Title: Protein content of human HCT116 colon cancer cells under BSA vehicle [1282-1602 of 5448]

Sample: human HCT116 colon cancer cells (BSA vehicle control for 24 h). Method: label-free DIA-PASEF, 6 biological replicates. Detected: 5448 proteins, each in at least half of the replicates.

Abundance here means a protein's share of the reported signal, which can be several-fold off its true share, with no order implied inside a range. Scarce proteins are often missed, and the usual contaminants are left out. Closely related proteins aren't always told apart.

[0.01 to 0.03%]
Aladin (AAAS) [Q9NRG9]; ATP-binding cassette sub-family F member 1 (ABCF1) [Q8NE71]; Putative protein-lysine deacylase ABHD14B (ABHD14B) [Q96IU4]; Aconitate hydratase, mitochondrial (ACO2) [Q99798]; Acyl-coenzyme A thioesterase 9, mitochondrial (ACOT9) [Q9Y305]; Peroxisomal acyl-coenzyme A oxidase 1 (ACOX1) [Q15067]; Adenosine kinase (ADK) [P55263]; 1-acyl-sn-glycerol-3-phosphate acyltransferase epsilon (AGPAT5) [Q9NUQ2]; Alkyldihydroxyacetonephosphate synthase, peroxisomal (AGPS) [O00116]; AH receptor-interacting protein (AIP) [O00170]; Aldo-keto reductase family 1 member A1 (AKR1A1) [P14550]; Aflatoxin B1 aldehyde reductase member 2 (AKR7A2) [O43488].
CD166 antigen (ALCAM) [Q13740]; Aldehyde dehydrogenase X, mitochondrial (ALDH1B1) [P30837]; AP-1 complex subunit gamma-1 (AP1G1) [O43747]; AP-1 complex subunit mu-2 (AP1M2) [Q9Y6Q5]; AP-3 complex subunit beta-1 (AP3B1) [O00203]; MICOS complex subunit MIC26 (APOO) [Q9BUR5]; Rho GTPase-activating protein 29 (ARHGAP29) [Q52LW3]; Rho guanine nucleotide exchange factor 1 (ARHGEF1) [Q92888]; AT-rich interactive domain-containing protein 2 (ARID2) [Q68CP9]; PRA1 family protein 3 (ARL6IP5) [O75915]; ADP-ribosylation factor-like protein 8B (ARL8B) [Q9NVJ2]; Atlastin-3 (ATL3) [Q6DD88].
ATP synthase F(1) complex subunit delta, mitochondrial (ATP5F1D) [P30049]; V-type proton ATPase subunit d 1 (ATP6V0D1) [P61421]; V-type proton ATPase subunit E 1 (ATP6V1E1) [P36543]; Ataxin-2-like protein (ATXN2L) [Q8WWM7]; BAG family molecular chaperone regulator 2 (BAG2) [O95816]; Bcl-2-like protein 2 (BCL2L2) [Q92843]; Bcl-2-associated transcription factor 1 (BCLAF1) [Q9NYF8]; Flavin reductase (NADPH) (BLVRB) [P30043]; Bystin (BYSL) [Q13895]; Cyclin-A2 (CCNA2) [P20248]; Cell division cycle 5-like protein (CDC5L) [Q99459]; Cyclin-dependent kinase 9 (CDK9) [P50750].
Calcium homeostasis endoplasmic reticulum protein (CHERP) [Q8IWX8]; Calponin-2 (CNN2) [Q99439]; CCR4-NOT transcription complex subunit 1 (CNOT1) [A5YKK6]; Protein canopy homolog 2 (CNPY2) [Q9Y2B0]; COP9 signalosome complex subunit 2 (COPS2) [P61201]; COP9 signalosome complex subunit 3 (COPS3) [Q9UNS2]; COP9 signalosome complex subunit 6 (COPS6) [Q7L5N1]; Copine-1 (CPNE1) [Q99829]; Cleavage and polyadenylation specificity factor subunit 6 (CPSF6) [Q16630]; Crk-like protein (CRKL) [P46109]; Casein kinase I isoform alpha (CSNK1A1) [P48729]; Cleavage stimulation factor subunit 1 (CSTF1) [Q05048].
Cathepsin Z (CTSZ) [Q9UBR2]; Src substrate cortactin (CTTN) [Q14247]; Cullin-3 (CUL3) [Q13618]; CWF19-like protein 1 (CWF19L1) [Q69YN2]; Cytochrome c (CYCS) [P99999]; Cytoplasmic FMR1-interacting protein 1 (CYFIP1) [Q7L576]; Small ribosomal subunit protein mS29 (DAP3) [P51398]; Deoxycytidine kinase (DCK) [P27707]; Dynactin subunit 2 (DCTN2) [Q13561]; D-dopachrome decarboxylase (DDT) [P30046]; ATP-dependent RNA helicase DDX24 (DDX24) [Q9GZR7]; Probable ATP-dependent RNA helicase DDX49 (DDX49) [Q9Y6V7].
ATP-dependent RNA helicase DDX54 (DDX54) [Q8TDD1]; Density-regulated protein (DENR) [O43583]; H/ACA ribonucleoprotein complex subunit DKC1 (DKC1) [O60832]; Dihydrolipoyllysine-residue acetyltransferase component of pyruvate dehydrogenase complex, mitochondrial (DLAT) [P10515]; DnaJ homolog subfamily C member 2 (DNAJC2) [Q99543]; DnaJ homolog subfamily C member 7 (DNAJC7) [Q99615]; Dynamin-2 (DNM2) [P50570]; Dihydropyrimidinase-related protein 2 (DPYSL2) [Q16555]; Dihydropyrimidinase-related protein 3 (DPYSL3) [Q14195]; Protein Dr1 (DR1) [Q01658]; Cytoplasmic dynein 1 light intermediate chain 1 (DYNC1LI1) [Q9Y6G9]; 3-beta-hydroxysteroid-Delta(8),Delta(7)-isomerase (EBP) [Q15125].
Enoyl-CoA hydratase, mitochondrial (ECHS1) [P30084]; Proteasome adapter and scaffold protein ECM29 (ECPAS) [Q5VYK3]; Endothelial differentiation-related factor 1 (EDF1) [O60869]; EF-hand domain-containing protein D2 (EFHD2) [Q96C19]; EH domain-containing protein 1 (EHD1) [Q9H4M9]; EH domain-containing protein 4 (EHD4) [Q9H223]; Etoposide-induced protein 2.4 homolog (EI24) [O14681]; Eukaryotic translation initiation factor 2A (EIF2A) [Q9BY44]; Interferon-induced, double-stranded RNA-activated protein kinase (EIF2AK2) [P19525]; Epoxide hydrolase 1 (EPHX1) [P07099]; Erlin-2 (ERLIN2) [O94905]; ERO1-like protein alpha (ERO1A) [Q96HE7].
Exocyst complex component 8 (EXOC8) [Q8IYI6]; Exosome complex component 10 (EXOSC10) [Q01780]; Protein FAM83G (FAM83G) [A6ND36]; Protein FAM98B (FAM98B) [Q52LJ0]; F-box only protein 3 (FBXO3) [Q9UK99]; Protein flightless-1 homolog (FLII) [Q13045]; Ras GTPase-activating protein-binding protein 2 (G3BP2) [Q9UN86]; Guanine deaminase (GDA) [Q9Y2T3]; Gem-associated protein 5 (GEMIN5) [Q8TEQ6]; Gamma-glutamylcyclotransferase (GGCT) [O75223]; Golgi apparatus protein 1 (GLG1) [Q92896]; Guanine nucleotide-binding protein G(i) subunit alpha-1 (GNAI1) [P63096].
Nucleolar GTP-binding protein 2 (GNL2) [Q13823]; Glucosamine-6-phosphate deaminase 1 (GNPDA1) [P46926]; Retinoic acid-induced protein 3 (GPRC5A) [Q8NFJ5]; COP9 signalosome complex subunit 1 (GPS1) [Q13098]; Gelsolin (GSN) [P06396]; Glutathione S-transferase kappa 1 (GSTK1) [Q9Y2Q3]; Hydroxyacyl-coenzyme A dehydrogenase, mitochondrial (HADH) [Q16836]; HAUS augmin-like complex subunit 4 (HAUS4) [Q9H6D7]; HBS1-like protein (HBS1L) [Q9Y450]; Beta-hexosaminidase subunit beta (HEXB) [P07686]; Hepatocyte growth factor-regulated tyrosine kinase substrate (HGS) [O14964]; 3-hydroxyisobutyryl-CoA hydrolase, mitochondrial (HIBCH) [Q6NVY1].
HLA class I histocompatibility antigen, C alpha chain (HLA-C) [P10321]; Heme oxygenase 2 (HMOX2) [P30519]; Heterogeneous nuclear ribonucleoprotein H3 (HNRNPH3) [P31942]; Peroxisomal multifunctional enzyme type 2 (HSD17B4) [P51659]; Hsp70-binding protein 1 (HSPBP1) [Q9NZL4]; Isocitrate dehydrogenase [NAD] subunit beta, mitochondrial (IDH3B) [O43837]; Interferon-induced transmembrane protein 3 (IFITM3) [Q01628]; Cation-independent mannose-6-phosphate receptor (IGF2R) [P11717]; Protein Red (IK) [Q13123]; Integrin beta-4 (ITGB4) [P16144]; Jupiter microtubule associated homolog 1 (JPT1) [Q9UK76]; GTPase KRas (KRAS) [P01116].
KRR1 small subunit processome component homolog (KRR1) [Q13601]; Kinectin (KTN1) [Q86UP2]; Endoribonuclease LACTB2 (LACTB2) [Q53H82]; Ragulator complex protein LAMTOR1 (LAMTOR1) [Q6IAA8]; Cytosol aminopeptidase (LAP3) [P28838]; Galectin-3 (LGALS3) [P17931]; LIM domain and actin-binding protein 1 (LIMA1) [Q9UHB6]; Protein LLP homolog (LLPH) [Q9BRT6]; Dual specificity mitogen-activated protein kinase kinase 4 (MAP2K4) [P45985]; NAD-dependent malic enzyme, mitochondrial (ME2) [P23368]; LRP chaperone MESD (MESD) [Q14696]; eEF1A lysine and N-terminal methyltransferase (METTL13) [Q8N6R0].
rRNA methyltransferase 3, mitochondrial (MRM3) [Q9HC36]; Large ribosomal subunit protein uL1m (MRPL1) [Q9BYD6]; Large ribosomal subunit protein uL15m (MRPL15) [Q9P015]; Small ribosomal subunit protein uS2m (MRPS2) [Q9Y399]; Small ribosomal subunit protein mS22 (MRPS22) [P82650]; Small ribosomal subunit protein mS23 (MRPS23) [Q9Y3D9]; DNA mismatch repair protein Msh6 (MSH6) [P52701]; Metastasis-associated protein MTA1 (MTA1) [Q13330]; 5-formyltetrahydrofolate cyclo-ligase (MTHFS) [P49914]; Unconventional myosin-Ic (MYO1C) [O00159]; N-acetylneuraminate-9-phosphate synthase (NANS) [Q9NR45]; NADH dehydrogenase [ubiquinone] 1 alpha subcomplex subunit 12 (NDUFA12) [Q9UI09].
NADH dehydrogenase [ubiquinone] 1 alpha subcomplex subunit 6 (NDUFA6) [P56556]; NADH dehydrogenase [ubiquinone] 1 beta subcomplex subunit 10 (NDUFB10) [O96000]; NADH dehydrogenase [ubiquinone] 1 beta subcomplex subunit 4 (NDUFB4) [O95168]; NADH dehydrogenase [ubiquinone] 1 beta subcomplex subunit 8, mitochondrial (NDUFB8) [O95169]; NADH-ubiquinone oxidoreductase 75 kDa subunit, mitochondrial (NDUFS1) [P28331]; NADH dehydrogenase [ubiquinone] iron-sulfur protein 7, mitochondrial (NDUFS7) [O75251]; H/ACA ribonucleoprotein complex subunit 2 (NHP2) [Q9NX24]; Protein Niban 2 (NIBAN2) [Q96TA1]; MKI67 FHA domain-interacting nucleolar phosphoprotein (NIFK) [Q9BYG3]; Protein NipSnap homolog 2 (NIPSNAP2) [O75323]; Nucleolar complex protein 4 homolog (NOC4L) [Q9BVI4]; Nucleolar protein 16 (NOP16) [Q9Y3C1].
Nuclear protein localization protein 4 homolog (NPLOC4) [Q8TAT6]; NSFL1 cofactor p47 (NSFL1C) [Q9UNZ2]; RNA cytosine C(5)-methyltransferase NSUN2 (NSUN2) [Q08J23]; Nuclear mitotic apparatus protein 1 (NUMA1) [Q14980]; Nuclear pore complex protein Nup155 (NUP155) [O75694]; OCIA domain-containing protein 1 (OCIAD1) [Q9NX40]; Deubiquitinase OTUD6B (OTUD6B) [Q8N6M0]; Prolyl 3-hydroxylase 1 (P3H1) [Q32P28]; Protein kinase C and casein kinase substrate in neurons protein 2 (PACSIN2) [Q9UNF0]; Programmed cell death protein 5 (PDCD5) [O14737]; PDZ and LIM domain protein 5 (PDLIM5) [Q96HC4]; Pyridoxal-dependent decarboxylase domain-containing protein 1 (PDXDC1) [Q6P996].
Phosphoribosylformylglycinamidine synthase (PFAS) [O15067]; Prefoldin subunit 2 (PFDN2) [Q9UHV9]; Phosphoglucomutase-1 (PGM1) [P36871]; Membrane-associated progesterone receptor component 2 (PGRMC2) [O15173]; Mitochondrial-processing peptidase subunit beta (PMPCB) [O75439]; DNA-directed RNA polymerase II subunit RPB2 (POLR2B) [P30876]; Peptidyl-prolyl cis-trans isomerase H (PPIH) [O43447]; Peptidyl-prolyl cis-trans isomerase-like 4 (PPIL4) [Q8WUA2]; Serine/threonine-protein phosphatase PP1-beta catalytic subunit (PPP1CB) [P62140]; Serine/threonine-protein phosphatase 2A 55 kDa regulatory subunit B alpha isoform (PPP2R2A) [P63151]; Protein arginine N-methyltransferase 3 (PRMT3) [O60678]; Endothelial protein C receptor (PROCR) [Q9UNN8].
U4/U6 small nuclear ribonucleoprotein Prp31 (PRPF31) [Q8WWY3]; Proteasome inhibitor PI31 subunit (PSMF1) [Q92530]; Proteasome assembly chaperone 1 (PSMG1) [O95456]; Proteasome assembly chaperone 2 (PSMG2) [Q969U7]; Paraspeckle component 1 (PSPC1) [Q8WXF1]; Prostaglandin E synthase 3 (PTGES3) [Q15185]; Inactive tyrosine-protein kinase 7 (PTK7) [Q13308]; Ras-related protein Rab-33B (RAB33B) [Q9H082]; Ras-related protein Ral-A (RALA) [P11233]; Histone-binding protein RBBP4 (RBBP4) [Q09028]; RNA 3'-terminal phosphate cyclase-like protein (RCL1) [Q9Y2P8]; Reticulocalbin-2 (RCN2) [Q14257].
Protein RER1 (RER1) [O15258]; Replication factor C subunit 2 (RFC2) [P35250]; Replication protein A 32 kDa subunit (RPA2) [P15927]; Ribosomal protein uL30-like (RPL7L1) [Q6DKI1]; RRP15-like protein (RRP15) [Q9Y3B9]; Ras suppressor protein 1 (RSU1) [Q15404]; Protein S100-A2 (S100A2) [P29034]; Scaffold attachment factor B1 (SAFB) [Q15424]; Scaffold attachment factor B2 (SAFB2) [Q14151]; Sorting and assembly machinery component 50 homolog (SAMM50) [Q9Y512]; Scavenger receptor class B member 1 (SCARB1) [Q8WTV0]; Succinate dehydrogenase [ubiquinone] flavoprotein subunit, mitochondrial (SDHA) [P31040].
Succinate dehydrogenase [ubiquinone] cytochrome b small subunit, mitochondrial (SDHD) [O14521]; Vesicle-trafficking protein SEC22b (SEC22B) [O75396]; SEC23-interacting protein (SEC23IP) [Q9Y6Y8]; Selenoprotein F (SELENOF) [O60613]; Splicing factor 3B subunit 4 (SF3B4) [Q15427]; Monocarboxylate transporter 1 (SLC16A1) [P53985]; Tricarboxylate transport protein, mitochondrial (SLC25A1) [P53007]; Mitochondrial glutamate carrier 1 (SLC25A22) [Q9H936]; Mitochondrial adenyl nucleotide antiporter SLC25A24 (SLC25A24) [Q6NUK1]; Metal cation symporter ZIP14 (SLC39A14) [Q15043]; High affinity cationic amino acid transporter 1 (SLC7A1) [P30825]; SWI/SNF complex subunit SMARCC1 (SMARCC1) [Q92922].
SWI/SNF complex subunit SMARCC2 (SMARCC2) [Q8TAQ2]; Structural maintenance of chromosomes protein 4 (SMC4) [Q9NTJ3]; Survival of motor neuron-related-splicing factor 30 (SMNDC1) [O75940]; U5 small nuclear ribonucleoprotein 40 kDa protein (SNRNP40) [Q96DI7]; Sulfide:quinone oxidoreductase, mitochondrial (SQOR) [Q9Y6N5]; Signal recognition particle subunit SRP72 (SRP72) [O76094]; Signal recognition particle 9 kDa protein (SRP9) [P49458]; Signal recognition particle receptor subunit alpha (SRPRA) [P08240]; Serine/arginine-rich splicing factor 10 (SRSF10) [O75494]; Serine/threonine-protein kinase 24 (STK24) [Q9Y6E0]; Protein SGT1 homolog (SUGT1) [Q9Y2Z0]; Tubulin-folding cofactor B (TBCB) [Q99426].
Testis-expressed protein 264 (TEX264) [Q9Y6I9]; Thimet oligopeptidase (THOP1) [P52888]; TIR domain-containing adapter molecule 2 (TICAM2) [Q86XR7]; Mitochondrial import inner membrane translocase subunit TIM50 (TIMM50) [Q3ZCQ8]; Triokinase/FMN cyclase (TKFC) [Q3LXA3]; Transducin-like enhancer protein 3 (TLE3) [Q04726]; Transmembrane 9 superfamily member 4 (TM9SF4) [Q92544]; Translation machinery-associated protein 7 (TMA7) [Q9Y2S6]; Transmembrane emp24 domain-containing protein 2 (TMED2) [Q15363]; Transmembrane protein 70, mitochondrial (TMEM70) [Q9BUB7]; Nucleoprotein TPR (TPR) [P12270]; E3 ubiquitin-protein ligase TRIP12 (TRIP12) [Q14669].
tRNA methyltransferase 10 homolog C (TRMT10C) [Q7L0Y3]; Tubulin beta-2B chain (TUBB2B) [Q9BVA1]; Tubulin gamma-1 chain (TUBG1) [P23258]; UDP-N-acetylhexosamine pyrophosphorylase (UAP1) [Q16222]; Ubiquitin-conjugating enzyme E2 E2 (UBE2E2) [Q96LR5]; Ubiquitin-conjugating enzyme E2 H (UBE2H) [P62256]; Ubiquitin-conjugating enzyme E2 Z (UBE2Z) [Q9H832]; E3 ubiquitin-protein ligase UBR4 (UBR4) [Q5T4S7]; E3 UFM1-protein ligase 1 (UFL1) [O94874]; E3 ubiquitin-protein ligase UHRF1 (UHRF1) [Q96T88]; Unhealthy ribosome biogenesis protein 2 homolog (URB2) [Q14146]; Ubiquitin carboxyl-terminal hydrolase 11 (USP11) [P51784].
Ubiquitin carboxyl-terminal hydrolase 39 (USP39) [Q53GS9]; U3 small nucleolar RNA-associated protein 18 homolog (UTP18) [Q9Y5J1]; Prefoldin subunit 3 (VBP1) [P61758]; Vacuolar protein sorting-associated protein 29 (VPS29) [Q9UBQ0]; WD repeat-containing protein 11 (WDR11) [Q9BZH6]; Ribosome biogenesis protein WDR12 (WDR12) [Q9GZL7]; WD repeat-containing protein 36 (WDR36) [Q8NI36]; WD repeat-containing protein 43 (WDR43) [Q15061]; E3 ubiquitin-protein ligase XIAP (XIAP) [P98170]; Exportin-T (XPOT) [O43592]; 3'-5' RNA helicase YTHDC2 (YTHDC2) [Q9H6S0]; Protein ZNRD2 (ZNRD2) [O60232].

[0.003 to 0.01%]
ATP-binding cassette sub-family F member 3 (ABCF3) [Q9NUQ8]; Proteasomal ubiquitin receptor ADRM1 (ADRM1) [Q16186]; Aldo-keto reductase family 1 member B1 (AKR1B1) [P15121]; ATP synthase F(1) complex subunit epsilon, mitochondrial (ATP5F1E/ATP5F1EP2) [P56381]; 3'(2'),5'-bisphosphate nucleotidase 1 (BPNT1) [O95861]; Caveolae-associated protein 1 (CAVIN1) [Q6NZI2]; Vacuolar fusion protein CCZ1 homolog B (CCZ1B/CCZ1) [P86790]; Ceramide synthase 2 (CERS2) [Q96G23]; Charged multivesicular body protein 1a (CHMP1A) [Q9HD42]; Calcineurin B homologous protein 1 (CHP1) [Q99653]; Cytochrome c oxidase subunit 5B, mitochondrial (COX5B) [P10606]; Quinone oxidoreductase (CRYZ) [Q08257]; Copper homeostasis protein cutC homolog (CUTC) [Q9NTM9].
Dehydrogenase/reductase SDR family member 7 (DHRS7) [Q9Y394]; Death-inducer obliterator 1 (DIDO1) [Q9BTC0]; Dimethyladenosine transferase (DIMT1) [Q9UNQ2]; Dynein axonemal assembly factor 5 (DNAAF5) [Q86Y56]; DnaJ homolog subfamily B member 11 (DNAJB11) [Q9UBS4]; ELMO domain-containing protein 2 (ELMOD2) [Q8IZ81]; Far upstream element-binding protein 3 (FUBP3) [Q96I24]; Probable glutathione peroxidase 8 (GPX8) [Q8TED1]; Growth factor receptor-bound protein 2 (GRB2) [P62993]; Glycogenin-1 (GYG1) [P46976]; Very-long-chain (3R)-3-hydroxyacyl-CoA dehydratase 2 (HACD2) [Q6Y1H2]; Heat shock 70 kDa protein 4L (HSPA4L) [O95757]; U3 small nucleolar ribonucleoprotein protein IMP3 (IMP3) [Q9NV31].
U6 snRNA-associated Sm-like protein LSm3 (LSM3) [P62310]; Putative RNA-binding protein Luc7-like 1 (LUC7L) [Q9NQ29]; Dual specificity mitogen-activated protein kinase kinase 2 (MAP2K2) [P36507]; Mini-chromosome maintenance complex-binding protein (MCMBP) [Q9BTE3]; Large ribosomal subunit protein mL45 (MRPL45) [Q9BRJ2]; Small ribosomal subunit protein uS3m (MRPS24) [Q96EL2]; Small ribosomal subunit protein mS27 (MRPS27) [Q92552]; NEDD8-activating enzyme E1 regulatory subunit (NAE1) [Q13564]; NADH dehydrogenase [ubiquinone] 1 alpha subcomplex subunit 9, mitochondrial (NDUFA9) [Q16795]; Nuclear factor 1 C-type (NFIC) [P08651]; Nucleolar protein 9 (NOP9) [Q86U38]; Oxysterol-binding protein-related protein 8 (OSBPL8) [Q9BZF1]; 2',5'-phosphodiesterase 12 (PDE12) [Q6L8Q7].
Pyruvate dehydrogenase protein X component, mitochondrial (PDHX) [O00330]; 6-phosphofructo-2-kinase/fructose-2,6-bisphosphatase 2 (PFKFB2) [O60825]; Phosphopentomutase (PGM2) [Q96G03]; Suppressor of SWI4 1 homolog (PPAN) [Q9NQ55]; Regulator of microtubule dynamics protein 1 (RMDN1) [Q96DB5]; RNA-binding protein with serine-rich domain 1 (RNPS1) [Q15287]; Ribosome biogenesis regulatory protein homolog (RRS1) [Q15050]; Histone RNA hairpin-binding protein (SLBP) [Q14493]; SWI/SNF-related matrix-associated actin-dependent regulator of chromatin subfamily B member 1 (SMARCB1) [Q12824]; Sphingomyelin phosphodiesterase 4 (SMPD4) [Q9NXE4]; Protein SON (SON) [P18583]; Signal transducer and activator of transcription 1-alpha/beta (STAT1) [P42224]; Succinate--CoA ligase [ADP/GDP-forming] subunit alpha, mitochondrial (SUCLG1) [P53597].
Succinate--CoA ligase [GDP-forming] subunit beta, mitochondrial (SUCLG2) [Q96I99]; Tropomyosin alpha-1 chain (TPM1) [P09493]; Tetratricopeptide repeat protein 4 (TTC4) [O95801]; Gamma-tubulin complex component 2 (TUBGCP2) [Q9BSJ2]; Ubiquitin-conjugating enzyme E2 T (UBE2T) [Q9NPD8].